Pseudomonas aeruginosa ntrC – DNA-binding transcriptional regulator NtrC

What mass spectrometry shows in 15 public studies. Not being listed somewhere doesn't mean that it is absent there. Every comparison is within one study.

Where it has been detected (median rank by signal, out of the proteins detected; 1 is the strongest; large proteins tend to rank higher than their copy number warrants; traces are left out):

- cultured cells	no. 1200 of 2900 (12 studies, middle half 640 to 1600)
- cultured cells (Pseudomonas aeruginosa with Pseudomonas phage WCHPA-P1)	no. 1400 of 3400 (1 study)
- cultured cells (Pseudomonas aeruginosa with Pseudomonas phage phiKZ)	no. 1500 of 3000 (2 studies, 1300 to 1700)

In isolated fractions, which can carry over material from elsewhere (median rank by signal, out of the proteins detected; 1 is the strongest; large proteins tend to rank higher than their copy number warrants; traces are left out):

- cultured cells, polyphosphate granule-enriched pellet	no. 46 of 720 (1 study)

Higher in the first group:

- hydrogen peroxide (2 h) vs untreated 2 h control [Pseudomonas aeruginosa clinical isolate LESB58 grown in cation-adjusted Mueller-Hinton broth]: 1.8-fold (n=4)

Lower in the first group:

- nutrient-replete growth vs 48 h nitrogen starvation [Pseudomonas aeruginosa UCBPP-PA14 cells in MOPS minimal medium]: 8.2-fold (n=4)

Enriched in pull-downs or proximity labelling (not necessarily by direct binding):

- heme probe IW39 vs DMSO, cells grown in minimal medium [probe-labelled, biotin-enriched proteins from Pseudomonas aeruginosa PAO1 cells]: 4.2-fold (n=4)